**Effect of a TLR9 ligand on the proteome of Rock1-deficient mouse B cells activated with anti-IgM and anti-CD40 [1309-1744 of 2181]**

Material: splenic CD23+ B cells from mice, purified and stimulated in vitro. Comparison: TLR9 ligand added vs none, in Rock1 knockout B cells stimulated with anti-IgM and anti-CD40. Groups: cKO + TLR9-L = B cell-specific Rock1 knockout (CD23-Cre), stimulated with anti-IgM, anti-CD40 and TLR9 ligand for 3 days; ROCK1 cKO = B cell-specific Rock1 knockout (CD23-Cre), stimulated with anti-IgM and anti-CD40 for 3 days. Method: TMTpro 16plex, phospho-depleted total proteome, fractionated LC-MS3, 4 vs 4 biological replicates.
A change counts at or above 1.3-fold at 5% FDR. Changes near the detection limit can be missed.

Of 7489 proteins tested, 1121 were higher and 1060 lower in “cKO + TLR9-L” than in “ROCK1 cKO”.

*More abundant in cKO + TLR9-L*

| Gene | Protein | Factor |
| --- | --- | --- |
| Irak3 | Interleukin-1 receptor-associated kinase 3 | 1.5x |
| Itga6 | Integrin_alpha2 domain-containing protein | 1.5x |
| Mlxip | MLX-interacting protein | 1.5x |
| Csde1 | Uncharacterized protein | 1.5x |
| Apaf1 | Apoptotic protease-activating factor 1 | 1.5x |
| Tpd52 | Tumor protein D52 | 1.5x |
| Ppfibp2 | Liprin-beta-2 | 1.5x |
| Relch | RAB11-binding protein RELCH | 1.5x |
| Pde3b | Phosphodiesterase | 1.5x |
| Lamc1 | Laminin subunit gamma-1 | 1.5x |
| Dock8 | Dedicator of cytokinesis protein 8 | 1.5x |
| Rras | Ras-related protein R-Ras | 1.5x |
| Plekha2 | Pleckstrin homology domain-containing family A member 2 | 1.5x |
| Phgdh | D-3-phosphoglycerate dehydrogenase | 1.5x |
| Mgat4a | Alpha-1,3-mannosyl-glycoprotein 4-beta-N-acetylglucosaminyltransferase A | 1.5x |
| Clta | Clathrin light chain | 1.5x |
| Ssh3 | Protein phosphatase Slingshot homolog 3 | 1.5x |
| Lias | Lipoyl synthase, mitochondrial | 1.5x |
| Tars1 | Threonine--tRNA ligase 1, cytoplasmic | 1.5x |
| Epb41 | Protein 4.1 | 1.5x |
| Tspan14 | Tetraspanin-14 | 1.5x |
| Trit1 | tRNA dimethylallyltransferase | 1.5x |
| Ddx18 | ATP-dependent RNA helicase DDX18 | 1.5x |
| Pnpla8 | Calcium-independent phospholipase A2-gamma | 1.5x |
| Rlig1 | RNA ligase 1 | 1.5x |
| Abcf2 | ATP-binding cassette sub-family F member 2 | 1.5x |
| Scpep1 | Carboxypeptidase | 1.5x |
| Malsu1 | Mitochondrial assembly of ribosomal large subunit protein 1 | 1.5x |
| Dlat | Dihydrolipoyllysine-residue acetyltransferase component of pyruvate dehydrogenase complex, mitochondrial | 1.5x |
| Lpcat4 | Lysophospholipid acyltransferase LPCAT4 | 1.5x |
| Zfp971 | Zinc finger protein 971 | 1.5x |
| Mical2 | [F-actin]-monooxygenase MICAL2 | 1.5x |
| Psmd13 | 26S proteasome non-ATPase regulatory subunit 13 | 1.5x |
| Ralgps2 | Ras-specific guanine nucleotide-releasing factor RalGPS2 | 1.5x |
| Gapdh | Glyceraldehyde-3-phosphate dehydrogenase | 1.5x |
| Hspe1 | 10 kDa heat shock protein, mitochondrial | 1.5x |
| Mast3 | Non-specific serine/threonine protein kinase | 1.5x |
| Dna2 | DNA replication ATP-dependent helicase/nuclease DNA2 | 1.5x |
| Plekhm1 | Pleckstrin homology domain-containing family M member 1 | 1.5x |
| Lyar | Cell growth-regulating nucleolar protein | 1.5x |
| Haao | 3-hydroxyanthranilate 3,4-dioxygenase | 1.5x |
| Tet3 | Methylcytosine dioxygenase TET3 | 1.5x |
| Rbm41 | RNA-binding protein 41 | 1.5x |
| Eef1akmt2 | EEF1A lysine methyltransferase 2 | 1.5x |
| Q9D7E4 | UPF0449 protein C19orf25 homolog | 1.5x |
| Rex1bd | Required for excision 1-B domain-containing protein | 1.5x |
| Camkk1 | Calcium/calmodulin-dependent protein kinase kinase 1 | 1.5x |
| Plcg1 | 1-phosphatidylinositol 4,5-bisphosphate phosphodiesterase gamma | 1.4x |
| Cbr1 | Carbonyl reductase 1 | 1.4x |
| Rpl28 | 60S ribosomal protein L28 | 1.4x |
| Ltb | Lymphotoxin-beta | 1.4x |
| Ly75 | Lymphocyte antigen 75 | 1.4x |
| Lap3 | Cytosol aminopeptidase | 1.4x |
| env | Envelope polyprotein | 1.4x |
| Acaca | Acetyl-CoA carboxylase 1 | 1.4x |
| Ddx31 | ATP-dependent DNA helicase DDX31 | 1.4x |
| Oasl1 | 2'-5'-oligoadenylate synthase-like protein 1 | 1.4x |
| Srpk1 | Protein kinase domain-containing protein | 1.4x |
| Hpcal1 | Hippocalcin-like protein 1 | 1.4x |
| Ptk2b | Non-specific protein-tyrosine kinase | 1.4x |
| Dhx33 | ATP-dependent RNA helicase DHX33 | 1.4x |
| R3hdm1 | R3hdm1 protein | 1.4x |
| Mlx | Max-like protein X | 1.4x |
| Ppme1 | Protein phosphatase methylesterase 1 | 1.4x |
| Nherf1 | Na(+)/H(+) exchange regulatory cofactor NHE-RF1 | 1.4x |
| Psmd11 | Proteasome (Prosome, macropain) 26S subunit, non-ATPase, 11 | 1.4x |
| Riox2 | Ribosomal oxygenase 2 | 1.4x |
| Eif2b4 | Translation initiation factor eIF2B subunit delta | 1.4x |
| Dlg3 | Disks large homolog 3 | 1.4x |
| Pik3ap1 | Phosphoinositide 3-kinase adapter protein 1 | 1.4x |
| Gpi | Glucose-6-phosphate isomerase | 1.4x |
| Ogfod1 | Prolyl 3-hydroxylase OGFOD1 | 1.4x |
| Pwp2 | Periodic tryptophan protein 2 homolog | 1.4x |
| Gnl3l | Guanine nucleotide-binding protein-like 3-like protein | 1.4x |
| Nars2 | Asparagine--tRNA ligase | 1.4x |
| Lats1 | Serine/threonine-protein kinase LATS1 | 1.4x |
| Micall1 | MICAL-like protein 1 | 1.4x |
| Fam91a1 | Skeletal muscle cells re-entry induced | 1.4x |
| Mapre2 | Microtubule-associated protein RP/EB family member 2 | 1.4x |
| Tst | Thiosulfate sulfurtransferase | 1.4x |
| Impdh1 | Inosine-5'-monophosphate dehydrogenase 1 | 1.4x |
| Atl2 | Atlastin-2 | 1.4x |
| Ecpas | Proteasome adapter and scaffold protein ECM29 | 1.4x |
| Gse1 | Genetic suppressor element 1 | 1.4x |
| Atp11b | Phospholipid-transporting ATPase IF | 1.4x |
| Gm12250 | Interferon-gamma-inducible GTPase 10 | 1.4x |
| Tbl3 | Transducin beta-like protein 3 | 1.4x |
| Gna11 | Guanine nucleotide binding protein, alpha 11 | 1.4x |
| Pde4dip | Myomegalin | 1.4x |
| Eif2b2 | Translation initiation factor eIF2B subunit beta | 1.4x |
| Plxnd1 | Plexin-D1 | 1.4x |
| Alkbh5 | RNA demethylase ALKBH5 | 1.4x |
| Fxr1 | RNA-binding protein FXR1 | 1.4x |
| Usp40 | Ubiquitin carboxyl-terminal hydrolase 40 | 1.4x |
| Atpaf2 | ATP synthase mitochondrial F1 complex assembly factor 2 | 1.4x |
| Traf1 | TNF receptor-associated factor 1 | 1.4x |
| Abcc5 | ATP-binding cassette sub-family C member 5 | 1.4x |
| Gimap7 | GTPase, IMAP family member 7 | 1.4x |
| Hnrnpll | Heterogeneous nuclear ribonucleoprotein L-like | 1.4x |
| Eif2b3 | Eukaryotic translation initiation factor 2B, subunit 3 | 1.4x |
| Rhob | Rho-related GTP-binding protein RhoB | 1.4x |
| Kti12 | Protein KTI12 homolog | 1.4x |
| Gbp7 | Guanylate-binding protein 7 | 1.4x |
| Sidt2 | Uncharacterized protein | 1.4x |
| Arl6 | ADP-ribosylation factor-like protein 6 | 1.4x |
| Asph | Aspartyl/asparaginyl beta-hydroxylase | 1.4x |
| Abce1 | Uncharacterized protein | 1.4x |
| Zdhhc13 | Palmitoyltransferase ZDHHC13 | 1.4x |
| Cyria | CYFIP-related Rac1 interactor A | 1.4x |
| Casp3 | Caspase-3 | 1.4x |
| Rab9a | Ras-related protein Rab-9A | 1.4x |
| Ogfod2 | 2-oxoglutarate and iron-dependent oxygenase domain-containing protein 2 | 1.4x |
| Rpl27 | Large ribosomal subunit protein eL27 | 1.4x |
| Tulp3 | Tubby-related protein 3 | 1.4x |
| Dph6 | Diphthine--ammonia ligase | 1.4x |
| Fam98a | Protein FAM98A | 1.4x |
| Ngrn | Neugrin | 1.4x |
| Eif4g2 | Eukaryotic translation initiation factor 4, gamma 2 | 1.4x |
| Ppm1l | Protein phosphatase 1L | 1.4x |
| Timm13 | Mitochondrial import inner membrane translocase subunit Tim13 | 1.4x |
| Klc3 | Kinesin light chain 3 | 1.4x |
| Ankzf1 | Ankyrin repeat and zinc finger domain-containing protein 1 | 1.4x |
| Rpf2 | Ribosome production factor 2 homolog | 1.4x |
| Senp3 | Sentrin-specific protease 3 | 1.4x |
| Rpl7a | 60S ribosomal protein L7a | 1.4x |
| Srm | Spermidine synthase | 1.4x |
| Phip | PH-interacting protein | 1.4x |
| Nadk2 | NAD kinase 2, mitochondrial | 1.4x |
| Arhgap21 | Rho GTPase-activating protein 21 | 1.4x |
| Npm3 | Nucleoplasmin-3 | 1.4x |
| Sfmbt1 | Sfmbt1 protein | 1.4x |
| Naa16 | N-alpha-acetyltransferase 16, NatA auxiliary subunit | 1.4x |
| Top1 | DNA topoisomerase 1 | 1.4x |
| Ltv1 | Protein LTV1 homolog | 1.4x |
| Scp2 | Sterol carrier protein 2 | 1.4x |
| Irs2 | Insulin receptor substrate 2 | 1.4x |
| Sdad1 | Protein SDA1 | 1.4x |
| Pecam1 | Uncharacterized protein | 1.4x |
| A630001G21Rik | RIKEN cDNA A630001G21 gene | 1.4x |
| Gga3 | ADP-ribosylation factor-binding protein GGA3 | 1.4x |
| Sod2 | Superoxide dismutase [Mn], mitochondrial | 1.4x |
| Glrx5 | Glutaredoxin-related protein 5, mitochondrial | 1.4x |
| Gmfb | Glia maturation factor | 1.4x |
| Rpl35 | Large ribosomal subunit protein uL29 | 1.4x |
| Mpp1 | 55 kDa erythrocyte membrane protein | 1.4x |
| Galns | N-acetylgalactosamine-6-sulfatase | 1.4x |
| Pnpt1 | Polynucleotide phosphorylase 1 | 1.4x |
| Nxn | Nucleoredoxin | 1.4x |
| Pgs1 | CDP-diacylglycerol--glycerol-3-phosphate 3-phosphatidyltransferase, mitochondrial | 1.4x |
| Sars | Seryl-tRNA synthetase | 1.4x |
| Sec24a | Protein transport protein Sec24A | 1.4x |
| Ube2h | Ubiquitin-conjugating enzyme E2 H | 1.4x |
| Mterf3 | Transcription termination factor 3, mitochondrial | 1.4x |
| Phpt1 | 14 kDa phosphohistidine phosphatase | 1.4x |
| Crybg1 | Crystallin beta-gamma domain-containing 1 | 1.4x |
| Fuca1 | Tissue alpha-L-fucosidase | 1.4x |
| Bspry | B box and SPRY domain-containing protein | 1.4x |
| Fez2 | Fasciculation and elongation protein zeta-2 | 1.4x |
| Naaa | Ceramidase | 1.4x |
| Amacr | Alpha-methylacyl-CoA racemase | 1.4x |
| Pacs1 | Phosphofurin acidic cluster sorting protein 1 | 1.4x |
| Gemin4 | Gem (Nuclear organelle) associated protein 4 | 1.4x |
| Kif3a | Kinesin-like protein KIF3A | 1.4x |
| Tsfm | Elongation factor Ts, mitochondrial | 1.4x |
| Rpf1 | Ribosome production factor 1 | 1.4x |
| Stat5b | Signal transducer and activator of transcription 5B | 1.4x |
| Parp14 | Protein mono-ADP-ribosyltransferase PARP14 | 1.4x |
| Ttc32 | Tetratricopeptide repeat protein 32 | 1.4x |
| Rnf130 | E3 ubiquitin-protein ligase RNF130 | 1.4x |
| Mapkapk5 | MAP kinase-activated protein kinase 5 | 1.4x |
| Mospd2 | Motile sperm domain-containing protein 2 | 1.4x |
| Usp47 | Ubiquitin carboxyl-terminal hydrolase 47 | 1.4x |
| Lss | Lanosterol synthase | 1.4x |
| Pla2g6 | Uncharacterized protein | 1.4x |
| Mark3 | MAP/microtubule affinity-regulating kinase 3 | 1.4x |
| Ddx58 | RNA helicase | 1.4x |
| Zbed3 | Uncharacterized protein | 1.4x |
| Akap9 | A-kinase anchor protein 9 | 1.4x |
| Clcn5 | H(+)/Cl(-) exchange transporter 5 | 1.4x |
| N4bp2 | NEDD4-binding protein 2 | 1.4x |
| Mtfmt | Methionyl-tRNA formyltransferase, mitochondrial | 1.4x |
| Cul2 | MKIAA4106 protein | 1.4x |
| Fryl | FRY-like transcription coactivator | 1.4x |
| Alg2 | Alpha-1,3/1,6-mannosyltransferase ALG2 | 1.4x |
| LOC72520 | LOC72520 protein | 1.4x |
| Thap12 | 52 kDa repressor of the inhibitor of the protein kinase | 1.4x |
| Wdr36 | WD repeat domain 36 | 1.4x |
| Nol6 | Nucleolar protein 6 | 1.4x |
| Aprt | Adenine phosphoribosyltransferase | 1.4x |
| gag-pro-pol | Capsid protein p30 | 1.4x |
| Nkiras2 | NF-kappa-B inhibitor-interacting Ras-like protein 2 | 1.4x |
| Chp1 | Calcineurin B homologous protein 1 | 1.4x |
| Chchd5 | Coiled-coil-helix-coiled-coil-helix domain containing 5 | 1.4x |
| Elk4 | ETS domain-containing protein Elk-4 | 1.4x |
| Vps13d | Vacuolar protein sorting 13D | 1.4x |
| C4a | Complement C4-A | 1.4x |
| Yars2 | Tyrosine--tRNA ligase, mitochondrial | 1.4x |
| Klc2 | Kinesin light chain | 1.4x |
| Ctbs | Di-N-acetylchitobiase | 1.4x |
| Gbf1 | Golgi-specific brefeldin A-resistance guanine nucleotide exchange factor 1 | 1.4x |
| Cnpy4 | Protein canopy homolog 4 | 1.4x |
| Ube2o | (E3-independent) E2 ubiquitin-conjugating enzyme UBE2O | 1.4x |
| Ubash3b | Ubiquitin-associated and SH3 domain-containing protein B | 1.4x |
| Sdhaf2 | Succinate dehydrogenase assembly factor 2, mitochondrial | 1.4x |
| Prep | Prolyl endopeptidase | 1.4x |
| Ruvbl2 | RuvB-like 2 | 1.4x |
| Pan3 | PAN2-PAN3 deadenylation complex subunit Pan3 | 1.4x |
| Casp9 | Uncharacterized protein | 1.4x |
| Mapk8 | Mitogen-activated protein kinase | 1.4x |
| Herc1 | HECT and RLD domain-containing E3 ubiquitin protein ligase family member 1 | 1.4x |
| Zfp280b | Zinc finger protein 280B | 1.4x |
| mKIAA0034 | MKIAA0034 protein | 1.4x |
| Osgepl1 | tRNA N6-adenosine threonylcarbamoyltransferase, mitochondrial | 1.4x |
| Hddc2 | 5'-deoxynucleotidase HDDC2 | 1.4x |
| Utp6 | U3 small nucleolar RNA-associated protein 6 homolog | 1.4x |
| Bcl2 | Apoptosis regulator Bcl-2 | 1.4x |
| Psmd7 | 26S proteasome non-ATPase regulatory subunit 7 | 1.4x |
| Efl1 | Elongation factor-like GTPase 1 | 1.4x |

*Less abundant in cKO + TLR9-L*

| Symbol | Protein name | Factor |
| --- | --- | --- |
| Pdik1l | Serine/threonine-protein kinase PDIK1L | 1.4x |
| Ago1 | Eif2c1 protein | 1.4x |
| Cyb5r3 | NADH-cytochrome b5 reductase 3 | 1.4x |
| Ifi211 | Interferon-activable protein 211 | 1.4x |
| Niban3 | Niban apoptosis regulator 3 | 1.4x |
| Q31173 | MHC H-2K-k protein | 1.4x |
| Esyt1 | Extended synaptotagmin-1 | 1.4x |
| Setd2 | Histone-lysine N-methyltransferase SETD2 | 1.4x |
| Rab43 | Ras-related protein Rab-43 | 1.4x |
| Tomm70 | Mitochondrial import receptor subunit TOM70 | 1.4x |
| Clip2 | CAP-Gly domain-containing linker protein 2 | 1.4x |
| Ndufb8 | NADH dehydrogenase [ubiquinone] 1 beta subcomplex subunit 8, mitochondrial | 1.4x |
| Ccnb2 | G2/mitotic-specific cyclin-B2 | 1.4x |
| Znf296 | Zinc finger protein 296 | 1.4x |
| Dguok | Deoxyguanosine kinase, mitochondrial | 1.4x |
| Ndufb3 | Complex I-B12 | 1.4x |
| Mcur1 | Mitochondrial calcium uniporter regulator 1 | 1.4x |
| Timm17b | Mitochondrial import inner membrane translocase subunit TIM17 | 1.4x |
| Atl3 | Atlastin-3 | 1.4x |
| Myh9 | Myosin-9 | 1.4x |
| Mtmr4 | Phosphatidylinositol-3,5-bisphosphate 3-phosphatase MTMR4 | 1.4x |
| Cdc7 | Cell division cycle 7-related protein kinase | 1.4x |
| Recql5 | ATP-dependent DNA helicase Q5 | 1.4x |
| Dennd1c | DENN domain-containing protein 1C | 1.4x |
| Tmppe | Transmembrane protein with metallophosphoesterase domain | 1.4x |
| Ccdc90b | Coiled-coil domain-containing protein 90B, mitochondrial | 1.4x |
| Thumpd1 | THUMP domain-containing protein 1 | 1.4x |
| Prkcd | Protein kinase C delta type | 1.4x |
| Plin3 | Perilipin-3 | 1.4x |
| Sdf2 | Stromal cell-derived factor 2 | 1.4x |
| Slc2a6 | Solute carrier family 2, facilitated glucose transporter member 6 | 1.4x |
| Azi2 | 5-azacytidine-induced protein 2 | 1.4x |
| Irf4 | Interferon regulatory factor 4 | 1.4x |
| Scml4 | Sex comb on midleg-like protein 4 | 1.4x |
| Gba1 | Lysosomal acid glucosylceramidase | 1.4x |
| Timm23 | Mitochondrial import inner membrane translocase subunit TIM23 | 1.4x |
| Dpy19l1 | Protein C-mannosyl-transferase DPY19L1 | 1.4x |
| Hint2 | Histidine triad nucleotide binding protein 2 | 1.4x |
| Eml3 | Echinoderm microtubule-associated protein-like 3 | 1.4x |
| Rnaseh2a | Ribonuclease H2 subunit A | 1.4x |
| Atp1b3 | Sodium/potassium-transporting ATPase subunit beta-3 | 1.4x |
| Tlr2 | Toll-like receptor 2 | 1.4x |
| Coro1a | Coronin | 1.4x |
| Slc25a19 | Solute carrier family 25 (Mitochondrial thiamine pyrophosphate carrier), member 19 | 1.4x |
| Cdk1 | Cyclin-dependent kinase 1 | 1.4x |
| Abcg3 | ATP-binding cassette sub-family G member 3 | 1.4x |
| Epb41l2 | Band 4.1-like protein 2 | 1.4x |
| Mvp | Major vault protein | 1.4x |
| Trim59 | Tripartite motif-containing protein 59 | 1.4x |
| Whamm | WASP homolog-associated protein with actin, membranes and microtubules | 1.4x |
| Entpd7 | Ectonucleoside triphosphate diphosphohydrolase 7 | 1.4x |
| Atp5k | ATP synthase subunit e, mitochondrial | 1.4x |
| D17H6S53E | DNA segment, Chr 17, human D6S53E | 1.4x |
| Atp5pb | ATP synthase subunit b | 1.4x |
| Lnpk | Endoplasmic reticulum junction formation protein lunapark | 1.4x |
| Plcl1 | Inactive phospholipase C-like protein 1 | 1.4x |
| Q3TQI7 | Splicing factor C9orf78 homolog | 1.4x |
| Ndufb6 | Complex I-B17 | 1.4x |
| Cenpe | Centromere-associated protein E | 1.4x |
| Gpank1 | G patch domain and ankyrin repeat-containing protein 1 | 1.4x |
| Zfp746 | Zinc finger protein 746 | 1.4x |
| Bles03 | UPF0696 protein C11orf68 homolog | 1.4x |
| Exoc6b | Exocyst complex component 6B | 1.4x |
| Gatc | Glutamyl-tRNA(Gln) amidotransferase subunit C, mitochondrial | 1.4x |
| Papss1 | Bifunctional 3'-phosphoadenosine 5'-phosphosulfate synthase 1 | 1.4x |
| Mogs | Mannosyl-oligosaccharide glucosidase | 1.4x |
| Poc1a | POC1 centriolar protein homolog A | 1.4x |
| Akr7a2 | Aflatoxin B1 aldehyde reductase member 2 | 1.4x |
| Plscr1 | Phospholipid scramblase | 1.4x |
| Mier1 | Mesoderm induction early response protein 1 | 1.4x |
| Zswim8 | 2310021P13Rik protein | 1.4x |
| Fam50a | Protein FAM50A | 1.4x |
| Ssna1 | Microtubule nucleation factor SSNA1 | 1.4x |
| Tmpo | Lamina-associated polypeptide 2, isoforms alpha/zeta | 1.4x |
| Pola1 | DNA polymerase alpha catalytic subunit | 1.4x |
| Ccdc82 | Coiled-coil domain-containing protein 82 | 1.4x |
| Peak1 | Inactive tyrosine-protein kinase PEAK1 | 1.4x |
| Ndufa11 | NADH dehydrogenase [ubiquinone] 1 alpha subcomplex subunit 11 | 1.4x |
| Tnks1bp1 | 182 kDa tankyrase-1-binding protein | 1.4x |
| Rpa1 | Replication protein A subunit | 1.4x |
| Ugdh | UDP-glucose 6-dehydrogenase | 1.4x |
| Get1 | Guided entry of tail-anchored proteins factor 1 | 1.4x |
| Opa3 | Optic atrophy 3 protein homolog | 1.4x |
| Gpr171 | G-protein coupled receptor 171 | 1.4x |
| Tbc1d20 | Rab-GAP TBC domain-containing protein | 1.4x |
| Myl6 | Myosin light polypeptide 6 | 1.4x |
| Kif4 | Chromosome-associated kinesin KIF4 | 1.4x |
| Q8K039 | Uncharacterized protein KIAA1143 homolog | 1.4x |
| Tmem131l | Transmembrane protein 131-like | 1.4x |
| Twf2 | Twinfilin-2 | 1.4x |
| Erp29 | Endoplasmic reticulum resident protein 29 | 1.4x |
| Eif1 | Eukaryotic translation initiation factor 1 | 1.4x |
| Mboat7 | Membrane-bound acylglycerophosphatidylinositol O-acyltransferase MBOAT7 | 1.4x |
| Ing3 | Inhibitor of growth protein | 1.4x |
| Cast | Calpastatin | 1.4x |
| Cenpv | Centromere protein V | 1.4x |
| Atad5 | ATPase family AAA domain-containing protein 5 | 1.4x |
| Arid3a | AT-rich interactive domain-containing protein 3A | 1.4x |
| Lrrc20 | Leucine-rich repeat-containing protein 20 | 1.4x |
| Ubtf | Nucleolar transcription factor 1 | 1.4x |
| Ptprc | Receptor-type tyrosine-protein phosphatase C | 1.4x |
| Adam10 | Disintegrin and metalloproteinase domain-containing protein 10 | 1.4x |
| Hmmr | Hyaluronan mediated motility receptor | 1.4x |
| Atp5pd | ATP synthase peripheral stalk subunit d, mitochondrial | 1.4x |
| Nid1 | Nidogen-1 | 1.4x |
| Msl1 | Male-specific lethal 1 homolog | 1.4x |
| Cenpc | Centromere protein C | 1.4x |
| Tmem43 | Transmembrane protein 43 | 1.4x |
| Cxxc5 | CXXC-type zinc finger protein 5 | 1.4x |
| Tonsl | NF-kappa-B inhibitor-like protein 2 | 1.4x |
| Rap2b | Ras-related protein Rap-2 | 1.4x |
| Wdr45b | WD repeat domain phosphoinositide-interacting protein 3 | 1.4x |
| Rnaseh2b | Ribonuclease H2 subunit B | 1.4x |
| Capn1 | Calcium-activated neutral proteinase 1 | 1.4x |
| Irgb2-b1 | Immunity-related GTPase family member b2-b1 tandem | 1.4x |
| Zfp472 | Zinc finger protein 472 | 1.4x |
| COX2 | Cytochrome c oxidase subunit 2 | 1.4x |
| Tfe3 | Transcription factor E3 | 1.4x |
| Sh3bgrl | Adapter Sh3bgrl | 1.4x |
| Rprd2 | Regulation of nuclear pre-mRNA domain-containing protein 2 | 1.4x |
| Tfpt | TCF3 fusion partner homolog | 1.4x |
| Dgcr8 | Microprocessor complex subunit DGCR8 | 1.4x |
| Exog | Nuclease EXOG, mitochondrial | 1.4x |
| Unc93b1 | Protein unc-93 homolog B1 | 1.4x |
| Znf639 | Zinc finger protein 639 | 1.4x |
| Cstf2t | Cleavage stimulation factor subunit 2 tau variant | 1.4x |
| Ppp2r5d | Serine/threonine-protein phosphatase 2A 56 kDa regulatory subunit | 1.4x |
| Afmid | Kynurenine formamidase | 1.4x |
| Zfp217 | Zinc finger protein 217 | 1.4x |
| Ccdc69 | Coiled-coil domain-containing protein 69 | 1.4x |
| Cc2d1b | Coiled-coil and C2 domain-containing protein 1B | 1.4x |
| Alcam | Activated leukocyte cell adhesion molecule | 1.4x |
| Cr1l | Complement component receptor 1-like protein | 1.4x |
| Fam151b | Protein FAM151B | 1.4x |
| Znf318 | Zinc finger protein 318 | 1.4x |
| Nucks1 | Nuclear ubiquitous casein and cyclin-dependent kinase substrate 1 | 1.4x |
| Erbin | Erbb2ip protein | 1.4x |
| Scrn2 | Secernin-2 | 1.4x |
| Hmgb1 | High mobility group protein 1 | 1.4x |
| Prrc2b | Protein PRRC2B | 1.4x |
| Khsrp | Far upstream element-binding protein 2 | 1.4x |
| Fgd2 | FYVE, RhoGEF and PH domain-containing protein 2 | 1.4x |
| Gtse1 | G2 and S phase-expressed protein 1 | 1.4x |
| Smarca2 | Probable global transcription activator SNF2L2 | 1.4x |
| Ncaph2 | Condensin-2 complex subunit H2 | 1.4x |
| Snx12 | Sorting nexin-12 | 1.4x |
| Zhx3 | Zinc fingers and homeoboxes 3 | 1.4x |
| Brip1 | Fanconi anemia group J protein homolog | 1.4x |
| Decr2 | Peroxisomal 2,4-dienoyl-CoA reductase [(3E)-enoyl-CoA-producing] | 1.4x |
| Rad18 | RING-type E3 ubiquitin transferase RAD18 | 1.4x |
| Ccdc174 | Coiled-coil domain-containing protein 174 | 1.4x |
| Elovl1 | Elongation of very long chain fatty acids protein | 1.4x |
| Nd5 | NADH-ubiquinone oxidoreductase chain 5 | 1.4x |
| Fbxo28 | F-box only protein 28 | 1.4x |
| Gstk1 | Glutathione S-transferase kappa 1 | 1.4x |
| Dnttip1 | Deoxynucleotidyltransferase terminal-interacting protein 1 | 1.4x |
| Mcm8 | DNA helicase MCM8 | 1.4x |
| Mllt3 | Protein AF-9 | 1.4x |
| Tex264 | Testis-expressed protein 264 homolog | 1.4x |
| Rbbp8 | DNA endonuclease RBBP8 | 1.4x |
| Tnip1 | TNFAIP3-interacting protein 1 | 1.4x |
| Pole2 | DNA polymerase epsilon subunit 2 | 1.4x |
| Taf4 | TATA-box-binding protein-associated factor 4 | 1.4x |
| Kpna2 | Importin subunit alpha | 1.4x |
| Rufy3 | Protein RUFY3 | 1.4x |
| Psme3 | Proteaseome (Prosome, macropain) 28 subunit, 3 | 1.4x |
| Ppp4r2 | Serine/threonine-protein phosphatase 4 regulatory subunit 2 | 1.4x |
| Uchl1 | Ubiquitin carboxyl-terminal hydrolase isozyme L1 | 1.4x |
| Rfx5 | DNA-binding protein Rfx5 | 1.4x |
| Ankrd49 | Ankyrin repeat domain-containing protein 49 | 1.4x |
| Arhgap1 | Uncharacterized protein | 1.4x |
| Cars2 | Probable cysteine--tRNA ligase, mitochondrial | 1.4x |
| Rsl1 | Regulator of sex limited protein 1 | 1.4x |
| Dapk3 | Death-associated protein kinase 3 | 1.4x |
| Sgf29 | SAGA-associated factor 29 | 1.4x |
| Ube2a | Ubiquitin-conjugating enzyme E2 A | 1.4x |
| Alg8 | Alpha-1,3-glucosyltransferase | 1.4x |
| Dpp9 | Dipeptidyl peptidase 9 | 1.4x |
| Arpp19 | cAMP-regulated phosphoprotein 19 | 1.4x |
| Trim65 | E3 ubiquitin-protein ligase TRIM65 | 1.4x |
| Mtdh | Protein LYRIC | 1.4x |
| Sfpq | Splicing factor, proline- and glutamine-rich | 1.4x |
| Chaf1b | Chromatin assembly factor 1 subunit B | 1.4x |
| Chtf18 | Chromosome transmission fidelity protein 18 homolog | 1.4x |
| Armc7 | Armadillo repeat-containing protein 7 | 1.4x |
| Slfn9 | Schlafen family member 9 | 1.4x |
| Smpd4 | Sphingomyelin phosphodiesterase 4 | 1.4x |
| Bcl2l13 | Bcl-2-like protein 13 | 1.4x |
| Jpt2 | Uncharacterized protein | 1.4x |
| Eif4enif1 | Eukaryotic translation initiation factor 4E transporter | 1.4x |
| Rchy1 | RING finger and CHY zinc finger domain-containing protein 1 | 1.4x |
| Myl12b | Myosin regulatory light chain 12B | 1.4x |
| Q80WR5 | UPF0688 protein C1orf174 homolog | 1.4x |
| Txlna | Uncharacterized protein | 1.4x |
| Lztfl1 | Leucine zipper transcription factor-like protein 1 | 1.4x |
| Brd8 | Bromodomain-containing protein 8 | 1.4x |
| St3gal1 | CMP-N-acetylneuraminate-beta-galactosamide-alpha-2,3-sialyltransferase 1 | 1.4x |
| Pepd | Xaa-Pro dipeptidase | 1.4x |
| Gatad2b | Transcriptional repressor p66-beta | 1.4x |
| Cc2d1a | Coiled-coil and C2 domain-containing protein 1A | 1.4x |
| Nrdc | Nardilysin | 1.4x |
| Snw1 | SNW domain-containing protein 1 | 1.4x |
| Ccdc50 | Coiled-coil domain-containing protein 50 | 1.4x |
| Abcb7 | Iron-sulfur clusters transporter ABCB7, mitochondrial | 1.4x |
| Xpa | DNA repair protein complementing XP-A cells homolog | 1.4x |
| Slc38a10 | Putative sodium-coupled neutral amino acid transporter 10 | 1.4x |
| Smyd4 | Protein-lysine N-methyltransferase SMYD4 | 1.4x |
| Rnf185 | E3 ubiquitin-protein ligase RNF185 | 1.4x |
| Trub1 | Pseudouridylate synthase TRUB1 | 1.4x |
| Cox7c | Cytochrome c oxidase subunit 7C, mitochondrial | 1.4x |
| Nepro | Nucleolus and neural progenitor protein | 1.4x |
| Akt2 | Non-specific serine/threonine protein kinase | 1.4x |
| Hsh2d | Hematopoietic SH2 domain-containing protein | 1.4x |
| Pex16 | Peroxisomal membrane protein PEX16 | 1.4x |
| Smarcc2 | SWI/SNF complex subunit SMARCC2 | 1.4x |
| Wdr76 | WD repeat-containing protein 76 | 1.4x |
| Ebag9 | Receptor-binding cancer antigen expressed on SiSo cells | 1.4x |
| Phf23 | PHD finger protein 23 | 1.4x |